**CLN2 – G1/S-specific cyclin CLN2 in Saccharomyces cerevisiae**

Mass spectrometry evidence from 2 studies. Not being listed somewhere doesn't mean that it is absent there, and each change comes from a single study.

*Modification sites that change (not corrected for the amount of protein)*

- S3 phosphorylation (P20438): Saccharomyces cerevisiae wild-type cells grown in synthetic dextrose complete medium | nitrogen starvation vs exponential growth, wild type | 5.8× lower (n=6)
- S369 phosphorylation (P20438): Saccharomyces cerevisiae wild-type cells grown in synthetic dextrose complete medium | nitrogen starvation vs exponential growth, wild type | 5.3× lower (n=6)
- S411 phosphorylation (P20438): Saccharomyces cerevisiae cells grown in synthetic dextrose complete medium | rapamycin for 1 h vs untreated, in npr1 deletion cells | 1.5× lower (n=3)
- S411 phosphorylation (P20438): Saccharomyces cerevisiae wild-type cells grown in synthetic dextrose complete medium | nitrogen starvation vs exponential growth, wild type | 11× lower (n=6)
- S412 phosphorylation (P20438): Saccharomyces cerevisiae cells grown in synthetic dextrose complete medium | rapamycin for 1 h vs untreated, in npr1 deletion cells | 2.2× lower (n=3)
- S412 phosphorylation (P20438): Saccharomyces cerevisiae wild-type cells grown in synthetic dextrose complete medium | nitrogen starvation vs exponential growth, wild type | 5.2× lower (n=6)
- S417 phosphorylation (P20438): Saccharomyces cerevisiae cells grown in synthetic dextrose complete medium | rapamycin for 1 h vs untreated, in npr1 deletion cells | 1.6× lower (n=3)
- S417 phosphorylation (P20438): Saccharomyces cerevisiae wild-type cells grown in synthetic dextrose complete medium | nitrogen starvation vs exponential growth, wild type | 2.7× lower (n=6)
- S518 phosphorylation (P20438): Saccharomyces cerevisiae wild-type cells grown in synthetic dextrose complete medium | nitrogen starvation vs exponential growth, wild type | 11× lower (n=6)